== GAL3ST3 – Galactose-3-O-sulfotransferase 3, Homo sapiens ==

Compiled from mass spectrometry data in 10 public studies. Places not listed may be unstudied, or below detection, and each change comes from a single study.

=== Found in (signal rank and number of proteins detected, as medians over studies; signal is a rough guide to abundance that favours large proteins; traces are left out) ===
• lens capsule [#44 of 680 (2 studies, 33 to 56)]
• anterior lens capsule [#480 of 5500 (1 study)]
• Purkinje cells [#1500 of 3400 (1 study)]
• SH-SY5Y cells [#4400 of 8400 (1 study)]
• iPSC-derived cardiomyocytes [#7100 of 11000 (1 study)]

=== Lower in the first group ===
• day 1 vs day 0 of neuronal differentiation, in H9 human embryonic stem cells differentiating into induced neurons by NGN2 induction: 2.3x (n=2)
• day 2 vs day 0 of neuronal differentiation, in H9 human embryonic stem cells differentiating into induced neurons by NGN2 induction: 2.9x (n=2)
• day 4 vs day 0 of neuronal differentiation, in H9 human embryonic stem cells differentiating into induced neurons by NGN2 induction: 8.1x (n=2)
• day 6 vs day 0 of neuronal differentiation, in H9 human embryonic stem cells differentiating into induced neurons by NGN2 induction: 8x (n=2); this study has 3 more such comparisons
• iPSC-derived endothelial cells (day 21) vs undifferentiated iPSCs, in human iPSC-derived endothelial cells vs human induced pluripotent stem cells: quantified only in iPSC (n=3)
• day 17 of differentiation vs day 0, in human induced pluripotent stem cells differentiated into keratinocytes in culture: 1.8x (n=5)
• day 3 of neuronal differentiation vs undifferentiated iPSCs, in human KOLF2.1J iPSCs differentiated into neurons in culture: quantified only in day 0 (n=5)